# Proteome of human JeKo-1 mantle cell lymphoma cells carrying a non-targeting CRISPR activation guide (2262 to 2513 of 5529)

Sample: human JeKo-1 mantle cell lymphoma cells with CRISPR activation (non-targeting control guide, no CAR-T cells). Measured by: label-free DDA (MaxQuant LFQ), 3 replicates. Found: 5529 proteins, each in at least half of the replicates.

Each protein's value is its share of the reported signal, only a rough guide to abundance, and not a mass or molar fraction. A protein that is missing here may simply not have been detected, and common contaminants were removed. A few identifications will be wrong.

  RTF2, Replication termination factor 2 [Q9BY42]; 42 ppm
  TRUB1, Pseudouridylate synthase TRUB1 [Q8WWH5]; 42 ppm
  TRIP12, E3 ubiquitin-protein ligase TRIP12 [Q14669]; 42 ppm
  KCNAB2, Voltage-gated potassium channel subunit beta-2 [Q13303]; 42 ppm
  AP1M1, AP-1 complex subunit mu-1 [Q9BXS5]; 42 ppm
  SEL1L, Protein sel-1 homolog 1 [Q9UBV2]; 42 ppm
  CBX1, Chromobox protein homolog 1 [P83916]; 42 ppm
  TAOK3, Serine/threonine-protein kinase TAO3 [Q9H2K8]; 42 ppm
  ASAH1, Acid ceramidase [Q13510]; 42 ppm
  MAVS, Mitochondrial antiviral-signaling protein [Q7Z434]; 42 ppm
  ABCF3, ATP-binding cassette sub-family F member 3 [Q9NUQ8]; 42 ppm
  CZIB, CXXC motif containing zinc binding protein [Q9NWV4]; 42 ppm
  DNTTIP2, Deoxynucleotidyltransferase terminal-interacting protein 2 [Q5QJE6]; 42 ppm
  MAPK15, Mitogen-activated protein kinase 15 [Q8TD08]; 42 ppm
  EMD, Emerin [P50402]; 42 ppm
  TP53RK, EKC/KEOPS complex subunit TP53RK [Q96S44]; 42 ppm
  ALG2, Alpha-1,3/1,6-mannosyltransferase ALG2 [Q9H553]; 42 ppm
  VPS45, Vacuolar protein sorting-associated protein 45 [Q9NRW7]; 42 ppm
  NARS2, Asparaginyl-tRNA synthetase [Q96I59]; 42 ppm
  SH3BP1, SH3 domain-binding protein 1 [Q9Y3L3]; 42 ppm
  GATAD2A, Transcriptional repressor p66-alpha [Q86YP4]; 42 ppm
  INTS13, Integrator complex subunit 13 [Q9NVM9]; 42 ppm
  CFAP20, Cilia- and flagella-associated protein 20 [Q9Y6A4]; 42 ppm
  LRRC40, Leucine-rich repeat-containing protein 40 [Q9H9A6]; 42 ppm
  UIMC1, BRCA1-A complex subunit RAP80 [Q96RL1]; 42 ppm
  PANK4, 4'-phosphopantetheine phosphatase [Q9NVE7]; 42 ppm
  PAK1IP1, p21-activated protein kinase-interacting protein 1 [Q9NWT1]; 42 ppm
  DDX51, ATP-dependent RNA helicase DDX51 [Q8N8A6]; 41 ppm
  MRPL3, Large ribosomal subunit protein uL3m [P09001]; 41 ppm
  GNL1, Guanine nucleotide-binding protein-like 1 [P36915]; 41 ppm
  NIF3L1, NIF3-like protein 1 [Q9GZT8]; 41 ppm
  USP3, Ubiquitin carboxyl-terminal hydrolase 3 [Q9Y6I4]; 41 ppm
  AACS, Acetoacetyl-CoA synthetase [Q86V21]; 41 ppm
  CHMP1A, Charged multivesicular body protein 1a [Q9HD42]; 41 ppm
  DAP3, Small ribosomal subunit protein mS29 [P51398]; 41 ppm
  COX6C, Cytochrome c oxidase subunit 6C [P09669]; 41 ppm
  PPP2R5E, Serine/threonine-protein phosphatase 2A 56 kDa regulatory subunit epsilon isoform [Q16537]; 41 ppm
  VPS25, Vacuolar protein-sorting-associated protein 25 [Q9BRG1]; 41 ppm
  MRPL44, Large ribosomal subunit protein mL44 [Q9H9J2]; 41 ppm
  HPDL, 4-hydroxyphenylpyruvate dioxygenase-like protein [Q96IR7]; 41 ppm
  ROCK1, Rho-associated protein kinase 1 [Q13464]; 41 ppm
  IFI35, Interferon-induced 35 kDa protein [P80217]; 41 ppm
  PALM2AKAP2, PALM2-AKAP2 fusion protein [Q9Y2D5]; 41 ppm
  CLIP1, CAP-Gly domain-containing linker protein 1 [P30622]; 41 ppm
  ARFGAP1, ADP-ribosylation factor GTPase-activating protein 1 [Q8N6T3]; 41 ppm
  ARIH1, E3 ubiquitin-protein ligase ARIH1 [Q9Y4X5]; 41 ppm
  LZIC, Protein LZIC [Q8WZA0]; 41 ppm
  QNG1, Queuosine 5'-phosphate N-glycosylase/hydrolase [Q5T6V5]; 41 ppm
  INTS11, Integrator complex subunit 11 [Q5TA45]; 41 ppm
  RBM34, RNA-binding protein 34 [P42696]; 41 ppm
  RBM6, RNA-binding protein 6 [P78332]; 41 ppm
  EXOC4, Exocyst complex component 4 [Q96A65]; 41 ppm
  IGBP1, Immunoglobulin-binding protein 1 [P78318]; 41 ppm
  PPP1R14B, Protein phosphatase 1 regulatory subunit 14B [Q96C90]; 41 ppm
  RAB1B, Ras-related protein Rab-1B [Q9H0U4]; 41 ppm
  ATP6V0D1, V-type proton ATPase subunit d 1 [P61421]; 41 ppm
  PPIG, Peptidyl-prolyl cis-trans isomerase G [Q13427]; 41 ppm
  TTC27, Tetratricopeptide repeat protein 27 [Q6P3X3]; 41 ppm
  CRLF3, Cytokine receptor-like factor 3 [Q8IUI8]; 41 ppm
  ERO1A, ERO1-like protein alpha [Q96HE7]; 41 ppm
  PSMD5, 26S proteasome non-ATPase regulatory subunit 5 [Q16401]; 41 ppm
  DNAAF10, Dynein axonemal assembly factor 10 [Q96MX6]; 41 ppm
  VPS11, Vacuolar protein sorting-associated protein 11 homolog [Q9H270]; 40 ppm
  HLA-C, HLA class I histocompatibility antigen, C alpha chain [P10321]; 40 ppm
  PARP14, Protein mono-ADP-ribosyltransferase PARP14 [Q460N5]; 40 ppm
  DCUN1D5, DCN1-like protein 5 [Q9BTE7]; 40 ppm
  KIAA1217, Sickle tail protein homolog [Q5T5P2]; 40 ppm
  ISY1, Pre-mRNA-splicing factor ISY1 homolog [Q9ULR0]; 40 ppm
  PPIP5K2, Inositol hexakisphosphate and diphosphoinositol-pentakisphosphate kinase 2 [O43314]; 40 ppm
  ZNF24, Zinc finger protein 24 [P17028]; 40 ppm
  USP48, Ubiquitin carboxyl-terminal hydrolase 48 [Q86UV5]; 40 ppm
  ATP5MK, ATP synthase F(0) complex subunit k, mitochondrial [Q96IX5]; 40 ppm
  NBAS, NBAS subunit of NRZ tethering complex [A2RRP1]; 40 ppm
  CD44, CD44 antigen [P16070]; 40 ppm
  CTSS, Cathepsin S [P25774]; 40 ppm
  CCDC51, Mitochondrial potassium channel [Q96ER9]; 40 ppm
  PEF1, Peflin [Q9UBV8]; 40 ppm
  GMPPA, Mannose-1-phosphate guanylyltransferase regulatory subunit alpha [Q96IJ6]; 40 ppm
  METTL1, tRNA (guanine-N(7)-)-methyltransferase [Q9UBP6]; 40 ppm
  GAK, Cyclin-G-associated kinase [O14976]; 40 ppm
  LSG1, Large subunit GTPase 1 homolog [Q9H089]; 40 ppm
  PITPNA, Phosphatidylinositol transfer protein alpha isoform [Q00169]; 40 ppm
  LSM7, U6 snRNA-associated Sm-like protein LSm7 [Q9UK45]; 40 ppm
  XRCC4, DNA repair protein XRCC4 [Q13426]; 40 ppm
  MAPK14, Mitogen-activated protein kinase 14 [Q16539]; 40 ppm
  MYCBP, c-Myc-binding protein [Q99417]; 40 ppm
  ATP13A1, Endoplasmic reticulum transmembrane helix translocase [Q9HD20]; 40 ppm
  MSH3, DNA mismatch repair protein Msh3 [P20585]; 40 ppm
  C19orf53, Leydig cell tumor 10 kDa protein homolog [Q9UNZ5]; 40 ppm
  DCP1A, mRNA-decapping enzyme 1A [Q9NPI6]; 40 ppm
  PRRC1, Protein PRRC1 [Q96M27]; 40 ppm
  DHCR7, 7-dehydrocholesterol reductase [Q9UBM7]; 40 ppm
  UQCRB, Cytochrome b-c1 complex subunit 7 [P14927]; 40 ppm
  CUTC, Copper homeostasis protein cutC homolog [Q9NTM9]; 39 ppm
  ARL6IP5, PRA1 family protein 3 [O75915]; 39 ppm
  HDHD2, Haloacid dehalogenase-like hydrolase domain-containing protein 2 [Q9H0R4]; 39 ppm
  POLA1, DNA polymerase alpha catalytic subunit [P09884]; 39 ppm
  PTPN2, Tyrosine-protein phosphatase non-receptor type 2 [P17706]; 39 ppm
  NDUFS6, NADH dehydrogenase [ubiquinone] iron-sulfur protein 6, mitochondrial [O75380]; 39 ppm
  TMEM245, Transmembrane protein 245 [Q9H330]; 39 ppm
  CHMP1B, Charged multivesicular body protein 1b [Q7LBR1]; 39 ppm
  POFUT1, GDP-fucose protein O-fucosyltransferase 1 [Q9H488]; 39 ppm
  CENPM, Centromere protein M [Q9NSP4]; 39 ppm
  MMAB, Corrinoid adenosyltransferase MMAB [Q96EY8]; 39 ppm
  SEC24A, Protein transport protein Sec24A [O95486]; 39 ppm
  SRPRA, Signal recognition particle receptor subunit alpha [P08240]; 39 ppm
  TACC3, Transforming acidic coiled-coil-containing protein 3 [Q9Y6A5]; 39 ppm
  TFIP11, Tuftelin-interacting protein 11 [Q9UBB9]; 39 ppm
  DRAP1, Dr1-associated corepressor [Q14919]; 39 ppm
  SMARCB1, SWI/SNF-related matrix-associated actin-dependent regulator of chromatin subfamily B member 1 [Q12824]; 39 ppm
  POLR3A, DNA-directed RNA polymerase III subunit RPC1 [O14802]; 39 ppm
  DYNLRB1, Dynein light chain roadblock-type 1 [Q9NP97]; 39 ppm
  ZPR1, Zinc finger protein ZPR1 [O75312]; 39 ppm
  COG2, Conserved oligomeric Golgi complex subunit 2 [Q14746]; 39 ppm
  CAST, Calpastatin [P20810]; 39 ppm
  HERC4, Probable E3 ubiquitin-protein ligase HERC4 [Q5GLZ8]; 39 ppm
  SNX27, Sorting nexin-27 [Q96L92]; 38 ppm
  GRWD1, Glutamate-rich WD repeat-containing protein 1 [Q9BQ67]; 38 ppm
  PIH1D1, PIH1 domain-containing protein 1 [Q9NWS0]; 38 ppm
  NOL7, U3 small nucleolar RNA-associated protein NOL7 [Q9UMY1]; 38 ppm
  ADI1, Acireductone dioxygenase [Q9BV57]; 38 ppm
  EIF1AD, Probable RNA-binding protein EIF1AD [Q8N9N8]; 38 ppm
  SMARCAD1, SWI/SNF-related matrix-associated actin-dependent regulator of chromatin subfamily A containing DEAD/H box 1 [Q9H4L7]; 38 ppm
  GPD2, Glycerol-3-phosphate dehydrogenase, mitochondrial [P43304]; 38 ppm
  CDC16, Cell division cycle protein 16 homolog [Q13042]; 38 ppm
  HDHD5, Haloacid dehalogenase-like hydrolase domain-containing 5 [Q9BXW7]; 38 ppm
  DGKA, Diacylglycerol kinase alpha [P23743]; 38 ppm
  ATG3, Ubiquitin-like-conjugating enzyme ATG3 [Q9NT62]; 38 ppm
  NCBP2, Nuclear cap-binding protein subunit 2 [P52298]; 38 ppm
  CNOT9, CCR4-NOT transcription complex subunit 9 [Q92600]; 38 ppm
  MRPL50, Large ribosomal subunit protein mL50 [Q8N5N7]; 38 ppm
  DCTN4, Dynactin subunit 4 [Q9UJW0]; 38 ppm
  MAP1B, Microtubule-associated protein 1B [P46821]; 38 ppm
  CAPG, Macrophage-capping protein [P40121]; 38 ppm
  RHEB, GTP-binding protein Rheb [Q15382]; 38 ppm
  DDX55, ATP-dependent RNA helicase DDX55 [Q8NHQ9]; 38 ppm
  RDH11, Retinol dehydrogenase 11 [Q8TC12]; 38 ppm
  TELO2, Telomere length regulation protein TEL2 homolog [Q9Y4R8]; 38 ppm
  SMC5, Structural maintenance of chromosomes protein 5 [Q8IY18]; 38 ppm
  PEX14, Peroxisomal membrane protein PEX14 [O75381]; 38 ppm
  NELFCD, Negative elongation factor C/D [Q8IXH7]; 38 ppm
  MAP2K4, Dual specificity mitogen-activated protein kinase kinase 4 [P45985]; 38 ppm
  PPM1A, Protein phosphatase 1A [P35813]; 38 ppm
  LSM8, U6 snRNA-associated Sm-like protein LSm8 [O95777]; 38 ppm
  RASSF2, Ras association domain-containing protein 2 [P50749]; 38 ppm
  MRPS25, Small ribosomal subunit protein mS25 [P82663]; 38 ppm
  GANC, Neutral alpha-glucosidase C [Q8TET4]; 38 ppm
  RCL1, RNA 3'-terminal phosphate cyclase-like protein [Q9Y2P8]; 38 ppm
  IPO8, Importin-8 [O15397]; 38 ppm
  STT3A, Dolichyl-diphosphooligosaccharide--protein glycosyltransferase subunit STT3A [P46977]; 38 ppm
  NUDT4, Diphosphoinositol polyphosphate phosphohydrolase 2 [Q9NZJ9]; 38 ppm
  ERAP2, Endoplasmic reticulum aminopeptidase 2 [Q6P179]; 37 ppm
  CDK5RAP3, CDK5 regulatory subunit-associated protein 3 [Q96JB5]; 37 ppm
  AATF, Protein AATF [Q9NY61]; 37 ppm
  PPP2R5C, Serine/threonine-protein phosphatase 2A 56 kDa regulatory subunit gamma isoform [Q13362]; 37 ppm
  RAB18, Ras-related protein Rab-18 [Q9NP72]; 37 ppm
  PRCC, Proline-rich protein PRCC [Q92733]; 37 ppm
  IQSEC1, IQ motif and SEC7 domain-containing protein 1 [Q6DN90]; 37 ppm
  ITPR2, Inositol 1,4,5-trisphosphate-gated calcium channel ITPR2 [Q14571]; 37 ppm
  PCF11, Pre-mRNA cleavage complex 2 protein Pcf11 [O94913]; 37 ppm
  STK38L, Serine/threonine-protein kinase 38-like [Q9Y2H1]; 37 ppm
  RELB, Transcription factor RelB [Q01201]; 37 ppm
  MTPAP, Poly(A) RNA polymerase, mitochondrial [Q9NVV4]; 37 ppm
  UBAP2, Ubiquitin-associated protein 2 [Q5T6F2]; 37 ppm
  ACADS, Short-chain specific acyl-CoA dehydrogenase, mitochondrial [P16219]; 37 ppm
  NMNAT1, Nicotinamide/nicotinic acid mononucleotide adenylyltransferase 1 [Q9HAN9]; 37 ppm
  PCYT1A, Choline-phosphate cytidylyltransferase A [P49585]; 37 ppm
  TRIM65, E3 ubiquitin-protein ligase TRIM65 [Q6PJ69]; 37 ppm
  RBL1, Retinoblastoma-like protein 1 [P28749]; 37 ppm
  TBC1D5, TBC1 domain family member 5 [Q92609]; 37 ppm
  TPD52, Tumor protein D52 [P55327]; 37 ppm
  GPATCH4, G patch domain-containing protein 4 [Q5T3I0]; 37 ppm
  BABAM2, BRISC and BRCA1-A complex member 2 [Q9NXR7]; 37 ppm
  BDH2, Dehydrogenase/reductase SDR family member 6 [Q9BUT1]; 37 ppm
  STIM1, Stromal interaction molecule 1 [Q13586]; 37 ppm
  SEC62, Translocation protein SEC62 [Q99442]; 37 ppm
  FGD3, FYVE, RhoGEF and PH domain-containing protein 3 [Q5JSP0]; 36 ppm
  SNX3, Sorting nexin-3 [O60493]; 36 ppm
  RRP7A, Ribosomal RNA-processing protein 7 homolog A [Q9Y3A4]; 36 ppm
  FDX1, Adrenodoxin, mitochondrial [P10109]; 36 ppm
  HS1BP3, HCLS1-binding protein 3 [Q53T59]; 36 ppm
  RIOX2, Ribosomal oxygenase 2 [Q8IUF8]; 36 ppm
  EMC1, ER membrane protein complex subunit 1 [Q8N766]; 36 ppm
  CELF2, CUGBP Elav-like family member 2 [O95319]; 36 ppm
  ALAD, Delta-aminolevulinic acid dehydratase [P13716]; 36 ppm
  PMM2, Phosphomannomutase 2 [O15305]; 36 ppm
  ATP5ME, ATP synthase F(0) complex subunit e, mitochondrial [P56385]; 36 ppm
  HBS1L, HBS1-like protein [Q9Y450]; 36 ppm
  NRAS, GTPase NRas [P01111]; 36 ppm
  PGRMC2, Membrane-associated progesterone receptor component 2 [O15173]; 36 ppm
  CCDC12, Coiled-coil domain-containing protein 12 [Q8WUD4]; 36 ppm
  GOLGA3, Golgin subfamily A member 3 [Q08378]; 36 ppm
  DPM1, Dolichol-phosphate mannosyltransferase subunit 1 [O60762]; 36 ppm
  CKS1B, Cyclin-dependent kinases regulatory subunit 1 [P61024]; 36 ppm
  STAM, Signal transducing adapter molecule 1 [Q92783]; 36 ppm
  IMPA1, Inositol monophosphatase 1 [P29218]; 36 ppm
  M6PR, Cation-dependent mannose-6-phosphate receptor [P20645]; 36 ppm
  MAX, Protein max [P61244]; 36 ppm
  ORC3, Origin recognition complex subunit 3 [Q9UBD5]; 36 ppm
  ISYNA1, Inositol-3-phosphate synthase 1 [Q9NPH2]; 36 ppm
  MRPL14, Large ribosomal subunit protein uL14m [Q6P1L8]; 36 ppm
  TBK1, Serine/threonine-protein kinase TBK1 [Q9UHD2]; 36 ppm
  SMPD4, Sphingomyelin phosphodiesterase 4 [Q9NXE4]; 36 ppm
  NT5C3A, Cytosolic 5'-nucleotidase 3A [Q9H0P0]; 35 ppm
  PTP4A2, Protein tyrosine phosphatase type IVA 2 [Q12974]; 35 ppm
  RBM45, RNA-binding protein 45 [Q8IUH3]; 35 ppm
  DOCK11, Dedicator of cytokinesis protein 11 [Q5JSL3]; 35 ppm
  DPEP3, Dipeptidase 3 [Q9H4B8]; 35 ppm
  SCRN1, Secernin-1 [Q12765]; 35 ppm
  NIT2, Omega-amidase NIT2 [Q9NQR4]; 35 ppm
  CASP2, Caspase-2 [P42575]; 35 ppm
  GLRX5, Glutaredoxin-related protein 5, mitochondrial [Q86SX6]; 35 ppm
  LAMP2, Lysosome-associated membrane glycoprotein 2 [P13473]; 35 ppm
  CCS, Copper chaperone for superoxide dismutase [O14618]; 35 ppm
  SLC25A22, Mitochondrial glutamate carrier 1 [Q9H936]; 35 ppm
  LEO1, RNA polymerase-associated protein LEO1 [Q8WVC0]; 35 ppm
  DIS3L2, DIS3-like exonuclease 2 [Q8IYB7]; 35 ppm
  PTPRJ, Receptor-type tyrosine-protein phosphatase eta [Q12913]; 35 ppm
  MARK3, MAP/microtubule affinity-regulating kinase 3 [P27448]; 35 ppm
  CISD1, CDGSH iron-sulfur domain-containing protein 1 [Q9NZ45]; 35 ppm
  ATAD2, ATPase family AAA domain-containing protein 2 [Q6PL18]; 35 ppm
  TDP1, Tyrosyl-DNA phosphodiesterase 1 [Q9NUW8]; 35 ppm
  TIMM10, Mitochondrial import inner membrane translocase subunit Tim10 [P62072]; 35 ppm
  NUFIP2, FMR1-interacting protein NUFIP2 [Q7Z417]; 35 ppm
  DDAH2, Putative hydrolase DDAH2 [O95865]; 35 ppm
  OSBPL3, Oxysterol-binding protein-related protein 3 [Q9H4L5]; 35 ppm
  NDUFA13, NADH dehydrogenase [ubiquinone] 1 alpha subcomplex subunit 13 [Q9P0J0]; 35 ppm
  CRK, Adapter molecule crk [P46108]; 35 ppm
  SEC63, Translocation protein SEC63 homolog [Q9UGP8]; 35 ppm
  WASHC4, WASH complex subunit 4 [Q2M389]; 35 ppm
  NDUFA4, Cytochrome c oxidase subunit NDUFA4 [O00483]; 35 ppm
  WRNIP1, ATPase WRNIP1 [Q96S55]; 35 ppm
  PGP, Glycerol-3-phosphate phosphatase [A6NDG6]; 35 ppm
  COMMD9, COMM domain-containing protein 9 [Q9P000]; 35 ppm
  PBK, Lymphokine-activated killer T-cell-originated protein kinase [Q96KB5]; 35 ppm
  ARAF, Serine/threonine-protein kinase A-Raf [P10398]; 35 ppm
  LIMD1, LIM domain-containing protein 1 [Q9UGP4]; 35 ppm
  CHKB, Choline/ethanolamine kinase [Q9Y259]; 35 ppm
  PYGM, Glycogen phosphorylase, muscle form [P11217]; 35 ppm
  GYG1, Glycogenin-1 [P46976]; 35 ppm
  BIRC6, Dual E2 ubiquitin-conjugating enzyme/E3 ubiquitin-protein ligase BIRC6 [Q9NR09]; 35 ppm
  POLR2G, DNA-directed RNA polymerase II subunit RPB7 [P62487]; 35 ppm
  CEP170, Centrosomal protein of 170 kDa [Q5SW79]; 35 ppm
  ATAD1, Outer mitochondrial transmembrane helix translocase [Q8NBU5]; 35 ppm
  EFL1, Elongation factor-like GTPase 1 [Q7Z2Z2]; 35 ppm
  DNAJB6, DnaJ homolog subfamily B member 6 [O75190]; 35 ppm
  FN3KRP, Ketosamine-3-kinase [Q9HA64]; 34 ppm
  NUP43, Nucleoporin Nup43 [Q8NFH3]; 34 ppm
  NELFE, Negative elongation factor E [P18615]; 34 ppm
  DUS3L, tRNA-dihydrouridine(47) synthase [NAD(P)(+)]-like [Q96G46]; 34 ppm
  MAP2K6, Dual specificity mitogen-activated protein kinase kinase 6 [P52564]; 34 ppm
  RPP25, Ribonuclease P protein subunit p25 [Q9BUL9]; 34 ppm